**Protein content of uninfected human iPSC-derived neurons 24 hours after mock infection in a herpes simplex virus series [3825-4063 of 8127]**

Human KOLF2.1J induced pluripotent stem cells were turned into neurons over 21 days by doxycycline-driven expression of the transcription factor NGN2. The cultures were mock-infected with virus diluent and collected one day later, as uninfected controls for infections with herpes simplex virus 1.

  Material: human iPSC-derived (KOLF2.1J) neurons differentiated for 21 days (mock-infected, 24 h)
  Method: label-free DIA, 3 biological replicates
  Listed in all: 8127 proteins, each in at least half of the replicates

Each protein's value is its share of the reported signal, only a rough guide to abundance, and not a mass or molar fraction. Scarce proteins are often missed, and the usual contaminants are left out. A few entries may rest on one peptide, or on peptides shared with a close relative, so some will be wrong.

| Rank | Gene | Name | Abundance (ppm) | Detected in |
| --- | --- | --- | --- | --- |
| 3825 | TERF2IP | Telomeric repeat-binding factor 2-interacting protein 1 | 18 | 3/3 |
| 3826 | LRWD1 | Leucine-rich repeat and WD repeat-containing protein 1 | 18 | 3/3 |
| 3827 | GK/GK3 | Glycerol kinase | 18 | 3/3 |
| 3828 | DUSP23 | Dual specificity protein phosphatase 23 | 18 | 3/3 |
| 3829 | EMG1 | Ribosomal RNA small subunit methyltransferase NEP1 | 18 | 3/3 |
| 3830 | RGS3 | Regulator of G-protein signaling 3 | 18 | 3/3 |
| 3831 | SENP3 | Sentrin-specific protease 3 | 18 | 3/3 |
| 3832 | PDS5A | Sister chromatid cohesion protein PDS5 homolog A | 18 | 3/3 |
| 3833 | SPOCK2 | Testican-2 | 18 | 3/3 |
| 3834 | GLA | Alpha-galactosidase A | 18 | 3/3 |
| 3835 | NUDT14 | Uridine diphosphate glucose pyrophosphatase NUDT14 | 18 | 3/3 |
| 3836 | SLC12A9 | Solute carrier family 12 member 9 | 18 | 3/3 |
| 3837 | LHPP | Phospholysine phosphohistidine inorganic pyrophosphate phosphatase | 18 | 3/3 |
| 3838 | WDR3 | WD repeat-containing protein 3 | 18 | 3/3 |
| 3839 | ICA1/ICA1L | Islet cell autoantigen 1 | 18 | 3/3 |
| 3840 | TMEM177 | Transmembrane protein 177 | 18 | 3/3 |
| 3841 | ARL6 | ADP-ribosylation factor-like protein 6 | 18 | 3/3 |
| 3842 | KRR1 | KRR1 small subunit processome component homolog | 18 | 3/3 |
| 3843 | TUBGCP2 | Gamma-tubulin complex component 2 | 18 | 3/3 |
| 3844 | ATP2B3 | Plasma membrane calcium-transporting ATPase 3 | 18 | 3/3 |
| 3845 | FASTKD2 | FAST kinase domain-containing protein 2, mitochondrial | 18 | 3/3 |
| 3846 | IBA57 | Iron-sulfur cluster assembly factor IBA57, mitochondrial | 18 | 3/3 |
| 3847 | LRFN1 | Leucine-rich repeat and fibronectin type III domain-containing protein 1 | 18 | 3/3 |
| 3848 | SUPT4H1 | Transcription elongation factor SPT4 | 18 | 2/3 |
| 3849 | VAMP2 | Vesicle-associated membrane protein 2 | 18 | 3/3 |
| 3850 | ERH | Enhancer of rudimentary homolog | 18 | 2/3 |
| 3851 | IPO11 | Importin-11 | 18 | 3/3 |
| 3852 | NUFIP2 | FMR1-interacting protein NUFIP2 | 18 | 3/3 |
| 3853 | TRPV2 | Transient receptor potential cation channel subfamily V member 2 | 18 | 3/3 |
| 3854 | ALKBH4 | Alpha-ketoglutarate-dependent dioxygenase alkB homolog 4 | 18 | 3/3 |
| 3855 | TMEM160 | Transmembrane protein 160 | 18 | 3/3 |
| 3856 | RAPGEF2 | Rap guanine nucleotide exchange factor 2 | 17 | 3/3 |
| 3857 | GPR107 | Protein GPR107 | 17 | 3/3 |
| 3858 | PLOD1 | Procollagen-lysine,2-oxoglutarate 5-dioxygenase 1 | 17 | 3/3 |
| 3859 | APIP | Methylthioribulose-1-phosphate dehydratase | 17 | 3/3 |
| 3860 | SLC16A1 | Monocarboxylate transporter 1 | 17 | 3/3 |
| 3861 | TRAPPC10 | Trafficking protein particle complex subunit 10 | 17 | 3/3 |
| 3862 | NOP2 | 28S rRNA (cytosine(4447)-C(5))-methyltransferase | 17 | 3/3 |
| 3863 | FRMD4A | FERM domain-containing protein 4A | 17 | 3/3 |
| 3864 | GALC | Galactocerebrosidase | 17 | 3/3 |
| 3865 | TRAPPC14 | Trafficking protein particle complex subunit 14 | 17 | 3/3 |
| 3866 | METTL5 | rRNA N(6)-adenosine-methyltransferase METTL5 | 17 | 3/3 |
| 3867 | RPRD2 | Regulation of nuclear pre-mRNA domain-containing protein 2 | 17 | 3/3 |
| 3868 | PPP1R8 | Nuclear inhibitor of protein phosphatase 1 | 17 | 3/3 |
| 3869 | PNPLA4 | Patatin-like phospholipase domain-containing protein 4 | 17 | 3/3 |
| 3870 | C2orf69 | Mitochondrial protein C2orf69 | 17 | 3/3 |
| 3871 | NCAPD2 | Condensin complex subunit 1 | 17 | 3/3 |
| 3872 | NAA30 | N-alpha-acetyltransferase 30 | 17 | 3/3 |
| 3873 | SUMF2 | Inactive C-alpha-formylglycine-generating enzyme 2 | 17 | 3/3 |
| 3874 | DYSF | Dysferlin | 17 | 3/3 |
| 3875 | LRCH1 | Leucine-rich repeat and calponin homology domain-containing protein 1 | 17 | 3/3 |
| 3876 | FBXO45 | F-box/SPRY domain-containing protein 1 | 17 | 3/3 |
| 3877 | SIRPB1/SIRPA | Signal-regulatory protein beta-1 isoform 3 | 17 | 3/3 |
| 3878 | USP8 | Ubiquitin carboxyl-terminal hydrolase 8 | 17 | 3/3 |
| 3879 | PDZD8 | PDZ domain-containing protein 8 | 17 | 3/3 |
| 3880 | ECSIT | Evolutionarily conserved signaling intermediate in Toll pathway, mitochondrial | 17 | 3/3 |
| 3881 | POLG | DNA polymerase subunit gamma-1 | 17 | 3/3 |
| 3882 | USP48 | Ubiquitin carboxyl-terminal hydrolase 48 | 17 | 3/3 |
| 3883 | METTL26 | Methyltransferase-like 26 | 17 | 3/3 |
| 3884 | STAG2/STAG1 | Cohesin subunit SA-2 | 17 | 3/3 |
| 3885 | PLCH2 | 1-phosphatidylinositol 4,5-bisphosphate phosphodiesterase eta-2 | 17 | 3/3 |
| 3886 | PSMD9 | 26S proteasome non-ATPase regulatory subunit 9 | 17 | 3/3 |
| 3887 | EXOSC6 | Exosome complex component MTR3 | 17 | 3/3 |
| 3888 | PHKB | Phosphorylase b kinase regulatory subunit beta | 17 | 3/3 |
| 3889 | ACSF3 | Malonate--CoA ligase ACSF3, mitochondrial | 17 | 3/3 |
| 3890 | SDHD | Succinate dehydrogenase [ubiquinone] cytochrome b small subunit, mitochondrial | 17 | 3/3 |
| 3891 | STXBP5 | Syntaxin-binding protein 5 | 17 | 3/3 |
| 3892 | EIF4E3 | Eukaryotic translation initiation factor 4E type 3 | 17 | 3/3 |
| 3893 | PTRH2 | Peptidyl-tRNA hydrolase 2, mitochondrial | 17 | 3/3 |
| 3894 | NUMB | Protein numb homolog | 17 | 3/3 |
| 3895 | SLC25A15 | Mitochondrial ornithine transporter 1 | 17 | 3/3 |
| 3896 | DDX56 | Probable ATP-dependent RNA helicase DDX56 | 17 | 3/3 |
| 3897 | LTN1 | E3 ubiquitin-protein ligase listerin | 17 | 3/3 |
| 3898 | TMEM94 | Transmembrane protein 94 | 17 | 3/3 |
| 3899 | GPAT4 | Glycerol-3-phosphate acyltransferase 4 | 17 | 3/3 |
| 3900 | POLD1 | DNA polymerase delta catalytic subunit | 17 | 3/3 |
| 3901 | MTFP1 | Mitochondrial fission process protein 1 | 17 | 3/3 |
| 3902 | ARL4C | ADP-ribosylation factor-like protein 4C | 17 | 3/3 |
| 3903 | ALKBH5 | RNA demethylase ALKBH5 | 17 | 3/3 |
| 3904 | MYD88 | Myeloid differentiation primary response protein MyD88 | 17 | 3/3 |
| 3905 | PCLO | Protein piccolo | 17 | 3/3 |
| 3906 | RBMS1 | RNA-binding motif, single-stranded-interacting protein 1 | 17 | 3/3 |
| 3907 | GTF3C2 | General transcription factor 3C polypeptide 2 | 17 | 3/3 |
| 3908 | ZMIZ1 | Zinc finger MIZ domain-containing protein 1 | 17 | 3/3 |
| 3909 | SCAP | Sterol regulatory element-binding protein cleavage-activating protein | 17 | 3/3 |
| 3910 | TMEM120A | Transmembrane protein 120A | 17 | 3/3 |
| 3911 | ALG11 | GDP-Man:Man(3)GlcNAc(2)-PP-Dol alpha-1,2-mannosyltransferase | 17 | 3/3 |
| 3912 | PRPF39 | Pre-mRNA-processing factor 39 | 17 | 3/3 |
| 3913 | SCG2 | Secretogranin-2 | 17 | 3/3 |
| 3914 | AHCTF1 | Protein ELYS | 17 | 3/3 |
| 3915 | MMP15 | Matrix metalloproteinase-15 | 17 | 3/3 |
| 3916 | FABP6 | Gastrotropin | 17 | 3/3 |
| 3917 | SARDH | Sarcosine dehydrogenase, mitochondrial | 17 | 3/3 |
| 3918 | DCK | Deoxycytidine kinase | 17 | 3/3 |
| 3919 | MAEA | E3 ubiquitin-protein transferase MAEA | 17 | 3/3 |
| 3920 | SMG1 | Serine/threonine-protein kinase SMG1 | 17 | 3/3 |
| 3921 | ALDH16A1 | Aldehyde dehydrogenase family 16 member A1 | 17 | 3/3 |
| 3922 | CPLX2 | Complexin-2 | 17 | 3/3 |
| 3923 | IGSF8 | Immunoglobulin superfamily member 8 | 17 | 3/3 |
| 3924 | RSF1 | Remodeling and spacing factor 1 | 17 | 3/3 |
| 3925 | CRADD | Death domain-containing protein CRADD | 17 | 3/3 |
| 3926 | MOCS3 | Adenylyltransferase and sulfurtransferase MOCS3 | 17 | 3/3 |
| 3927 | GNPAT | Dihydroxyacetone phosphate acyltransferase | 17 | 3/3 |
| 3928 | LMF2 | Lipase maturation factor 2 | 17 | 3/3 |
| 3929 | RAB15 | Ras-related protein Rab-15 | 17 | 3/3 |
| 3930 | UBTD2 | Ubiquitin domain-containing protein 2 | 17 | 3/3 |
| 3931 | ARIH1 | E3 ubiquitin-protein ligase ARIH1 | 17 | 3/3 |
| 3932 | NOL7 | U3 small nucleolar RNA-associated protein NOL7 | 17 | 2/3 |
| 3933 | SYNJ2BP | Synaptojanin-2-binding protein | 17 | 3/3 |
| 3934 | SLC52A2/SLC52A1 | Solute carrier family 52, riboflavin transporter, member 2 | 17 | 3/3 |
| 3935 | DBR1 | Lariat debranching enzyme | 17 | 3/3 |
| 3936 | TATDN1 | Deoxyribonuclease TATDN1 | 17 | 3/3 |
| 3937 | SHC4/SHC1 | SHC-transforming protein 4 | 17 | 3/3 |
| 3938 | FTSJ3 | pre-rRNA 2'-O-ribose RNA methyltransferase FTSJ3 | 17 | 3/3 |
| 3939 | RFC2 | Replication factor C subunit 2 | 17 | 3/3 |
| 3940 | BROX | BRO1 domain-containing protein BROX | 17 | 3/3 |
| 3941 | ANAPC1 | Anaphase-promoting complex subunit 1 | 17 | 3/3 |
| 3942 | KBTBD2 | Kelch repeat and BTB domain-containing protein 2 | 17 | 3/3 |
| 3943 | AS3MT | Arsenite methyltransferase | 17 | 3/3 |
| 3944 | PIN4 | Peptidyl-prolyl cis-trans isomerase NIMA-interacting 4 | 17 | 3/3 |
| 3945 | PHLDB1 | Pleckstrin homology-like domain family B member 1 | 17 | 3/3 |
| 3946 | BPTF | Nucleosome-remodeling factor subunit BPTF | 17 | 3/3 |
| 3947 | TIMM17B | Mitochondrial import inner membrane translocase subunit Tim17-B | 17 | 3/3 |
| 3948 | INTS1 | Integrator complex subunit 1 | 17 | 3/3 |
| 3949 | ZNF532 | Zinc finger protein 532 | 17 | 3/3 |
| 3950 | BLM | RecQ-like DNA helicase BLM | 17 | 3/3 |
| 3951 | IDS | Iduronate 2-sulfatase | 17 | 3/3 |
| 3952 | PRKAB2/PRKAB1 | 5'-AMP-activated protein kinase subunit beta-2 | 17 | 3/3 |
| 3953 | TMEM201 | Transmembrane protein 201 | 17 | 3/3 |
| 3954 | RPAP1 | RNA polymerase II-associated protein 1 | 17 | 3/3 |
| 3955 | CPSF4 | Cleavage and polyadenylation specificity factor subunit 4 | 17 | 3/3 |
| 3956 | RPLP2 | Large ribosomal subunit protein P2 | 17 | 3/3 |
| 3957 | STAM | Signal transducing adapter molecule 1 | 17 | 3/3 |
| 3958 | CACNA1B | Voltage-dependent N-type calcium channel subunit alpha-1B | 17 | 3/3 |
| 3959 | JPT2 | Jupiter microtubule associated homolog 2 | 17 | 3/3 |
| 3960 | HKDC1 | Hexokinase HKDC1 | 17 | 3/3 |
| 3961 | XKR4 | XK-related protein 4 | 17 | 3/3 |
| 3962 | MAK16 | Protein MAK16 homolog | 17 | 3/3 |
| 3963 | ADCY8 | Adenylate cyclase type 8 | 16 | 3/3 |
| 3964 | CDK5RAP3 | CDK5 regulatory subunit-associated protein 3 | 16 | 3/3 |
| 3965 | NUP50 | Nuclear pore complex protein Nup50 | 16 | 3/3 |
| 3966 | MIEF1 | Mitochondrial dynamics protein MIEF1 | 16 | 3/3 |
| 3967 | ERGIC2 | Endoplasmic reticulum-Golgi intermediate compartment protein 2 | 16 | 3/3 |
| 3968 | ELMO1 | Engulfment and cell motility protein 1 | 16 | 3/3 |
| 3969 | APBB1 | Amyloid beta precursor protein binding family B member 1 | 16 | 3/3 |
| 3970 | TCEAL2 | Transcription elongation factor A protein-like 2 | 16 | 3/3 |
| 3971 | GM2A | Ganglioside GM2 activator | 16 | 3/3 |
| 3972 | PMM1 | Phosphomannomutase 1 | 16 | 3/3 |
| 3973 | CCM2 | Cerebral cavernous malformations 2 protein | 16 | 3/3 |
| 3974 | CHUK | Inhibitor of nuclear factor kappa-B kinase subunit alpha | 16 | 3/3 |
| 3975 | TSR1 | Pre-rRNA-processing protein TSR1 homolog | 16 | 3/3 |
| 3976 | AP4E1 | AP-4 complex subunit epsilon-1 | 16 | 3/3 |
| 3977 | ZMYM3 | Zinc finger MYM-type protein 3 | 16 | 3/3 |
| 3978 | PATL1 | Protein PAT1 homolog 1 | 16 | 3/3 |
| 3979 | STAMBP | STAM-binding protein | 16 | 3/3 |
| 3980 | LSG1 | Large subunit GTPase 1 homolog | 16 | 3/3 |
| 3981 | SMARCD3 | SWI/SNF-related matrix-associated actin-dependent regulator of chromatin subfamily D member 3 | 16 | 3/3 |
| 3982 | EXOSC5 | Exosome complex component RRP46 | 16 | 3/3 |
| 3983 | FKBP9 | Peptidyl-prolyl cis-trans isomerase FKBP9 | 16 | 3/3 |
| 3984 | ATG9A | Autophagy-related protein 9A | 16 | 3/3 |
| 3985 | ZBTB8OS | Protein archease | 16 | 3/3 |
| 3986 | GOPC | Golgi-associated PDZ and coiled-coil motif-containing protein | 16 | 3/3 |
| 3987 | PTPRD | Receptor-type tyrosine-protein phosphatase delta | 16 | 3/3 |
| 3988 | SPTLC2 | Serine palmitoyltransferase 2 | 16 | 3/3 |
| 3989 | SSH2 | Protein phosphatase Slingshot homolog 2 | 16 | 3/3 |
| 3990 | EPHB1 | Ephrin type-B receptor 1 | 16 | 3/3 |
| 3991 | STXBP3 | Syntaxin-binding protein 3 | 16 | 3/3 |
| 3992 | ATP11C | Phospholipid-transporting ATPase IG | 16 | 3/3 |
| 3993 | PLXNB2 | Plexin-B2 | 16 | 3/3 |
| 3994 | PGS1 | CDP-diacylglycerol--glycerol-3-phosphate 3-phosphatidyltransferase, mitochondrial | 16 | 3/3 |
| 3995 | PCDHA2/PCDHA5 | Protocadherin alpha-2 | 16 | 3/3 |
| 3996 | SPOCK1 | Testican-1 | 16 | 3/3 |
| 3997 | TST | Thiosulfate sulfurtransferase | 16 | 3/3 |
| 3998 | SPTLC1 | Serine palmitoyltransferase 1 | 16 | 3/3 |
| 3999 | USP30 | Ubiquitin carboxyl-terminal hydrolase 30 | 16 | 3/3 |
| 4000 | B4GALNT1 | Beta-1,4 N-acetylgalactosaminyltransferase 1 | 16 | 3/3 |
| 4001 | SERPINB1 | Leukocyte elastase inhibitor | 16 | 3/3 |
| 4002 | NIPBL | Nipped-B-like protein | 16 | 3/3 |
| 4003 | SUN1 | SUN domain-containing protein 1 | 16 | 3/3 |
| 4004 | RTF1 | RNA polymerase-associated protein RTF1 homolog | 16 | 3/3 |
| 4005 | MAP3K12 | Mitogen-activated protein kinase kinase kinase 12 | 16 | 3/3 |
| 4006 | TRIM33 | E3 ubiquitin-protein ligase TRIM33 | 16 | 3/3 |
| 4007 | SLC35B2 | Adenosine 3'-phospho 5'-phosphosulfate transporter 1 | 16 | 3/3 |
| 4008 | ADGRL1 | Adhesion G protein-coupled receptor L1 | 16 | 3/3 |
| 4009 | SORBS1 | Sorbin and SH3 domain-containing protein 1 | 16 | 3/3 |
| 4010 | SUSD2 | Sushi domain-containing protein 2 | 16 | 3/3 |
| 4011 | FOXK1/FOXK2 | Forkhead box protein K1 | 16 | 3/3 |
| 4012 | FAM120A | Constitutive coactivator of PPAR-gamma-like protein 1 | 16 | 3/3 |
| 4013 | NPM3 | Nucleoplasmin-3 | 16 | 3/3 |
| 4014 | CCNK | Cyclin-K | 16 | 3/3 |
| 4015 | ENGASE | Cytosolic endo-beta-N-acetylglucosaminidase | 16 | 3/3 |
| 4016 | SLC25A51 | Mitochondrial nicotinamide adenine dinucleotide transporter SLC25A51 | 16 | 3/3 |
| 4017 | LARP4B | La-related protein 4B | 16 | 3/3 |
| 4018 | FBXO21 | F-box only protein 21 | 16 | 3/3 |
| 4019 | THEM4 | Acyl-coenzyme A thioesterase THEM4 | 16 | 3/3 |
| 4020 | PANK3/PANK2 | Pantothenate kinase 3 | 16 | 3/3 |
| 4021 | STK25 | Serine/threonine-protein kinase 25 | 16 | 3/3 |
| 4022 | GNG3 | Guanine nucleotide-binding protein G(I)/G(S)/G(O) subunit gamma-3 | 16 | 3/3 |
| 4023 | CTSZ | Cathepsin Z | 16 | 3/3 |
| 4024 | LMNA | Prelamin-A/C | 16 | 3/3 |
| 4025 | SLC22A23 | Solute carrier family 22 member 23 | 16 | 3/3 |
| 4026 | TRIP4 | Activating signal cointegrator 1 | 16 | 3/3 |
| 4027 | MTMR6 | Phosphatidylinositol-3,5-bisphosphate 3-phosphatase MTMR6 | 16 | 3/3 |
| 4028 | DNPEP | Aspartyl aminopeptidase | 16 | 3/3 |
| 4029 | TMED1 | Transmembrane emp24 domain-containing protein 1 | 16 | 3/3 |
| 4030 | PMEL | Melanocyte protein PMEL | 16 | 3/3 |
| 4031 | ABHD17C | Alpha/beta hydrolase domain-containing protein 17C | 16 | 3/3 |
| 4032 | SHF | SH2 domain-containing adapter protein F | 16 | 3/3 |
| 4033 | MCAT | Malonyl-CoA-acyl carrier protein transacylase, mitochondrial | 16 | 3/3 |
| 4034 | DDX24 | ATP-dependent RNA helicase DDX24 | 16 | 3/3 |
| 4035 | WDR43 | WD repeat-containing protein 43 | 16 | 3/3 |
| 4036 | BCAS3 | BCAS3 microtubule associated cell migration factor | 16 | 3/3 |
| 4037 | METTL17 | Ribosome assembly protein METTL17, mitochondrial | 16 | 3/3 |
| 4038 | COG3 | Conserved oligomeric Golgi complex subunit 3 | 16 | 3/3 |
| 4039 | NEK1 | Serine/threonine-protein kinase Nek1 | 16 | 3/3 |
| 4040 | TMEM9B/TMEM9 | Transmembrane protein 9B | 16 | 3/3 |
| 4041 | BSN | Protein bassoon | 16 | 3/3 |
| 4042 | RBFA | Putative ribosome-binding factor A, mitochondrial | 16 | 3/3 |
| 4043 | SLC66A2 | Solute carrier family 66 member 2 | 16 | 3/3 |
| 4044 | PALM | Paralemmin-1 | 16 | 3/3 |
| 4045 | EXOSC9 | Exosome complex component RRP45 | 16 | 3/3 |
| 4046 | GTF2B | Transcription initiation factor IIB | 16 | 3/3 |
| 4047 | BRINP3 | BMP/retinoic acid-inducible neural-specific protein 3 | 16 | 3/3 |
| 4048 | COG5 | Conserved oligomeric Golgi complex subunit 5 | 16 | 3/3 |
| 4049 | SURF6 | Surfeit locus protein 6 | 16 | 2/3 |
| 4050 | GFM2 | Ribosome-releasing factor 2, mitochondrial | 16 | 3/3 |
| 4051 | CACNA1E | Voltage-dependent R-type calcium channel subunit alpha-1E | 16 | 3/3 |
| 4052 | EFNA3 | Ephrin-A3 | 16 | 3/3 |
| 4053 | PEF1 | Peflin | 16 | 3/3 |
| 4054 | POLR1A | DNA-directed RNA polymerase I subunit RPA1 | 16 | 3/3 |
| 4055 | LIMA1 | LIM domain and actin-binding protein 1 | 16 | 3/3 |
| 4056 | TBK1 | Serine/threonine-protein kinase TBK1 | 16 | 3/3 |
| 4057 | EPHA5/EPHB4/EPHA8 | Ephrin type-A receptor 5 | 16 | 3/3 |
| 4058 | TBC1D7 | TBC1 domain family member 7 | 16 | 3/3 |
| 4059 | PPP1R3F | Protein phosphatase 1 regulatory subunit 3F | 16 | 3/3 |
| 4060 | DCP2 | m7GpppN-mRNA hydrolase | 16 | 3/3 |
| 4061 | TERF2 | Telomeric repeat-binding factor 2 | 16 | 3/3 |
| 4062 | KCNA3/KCNA5/KCNA2/… | Potassium voltage-gated channel subfamily A member 3 | 16 | 3/3 |
| 4063 | METTL16 | RNA N(6)-adenosine-methyltransferase METTL16 | 16 | 3/3 |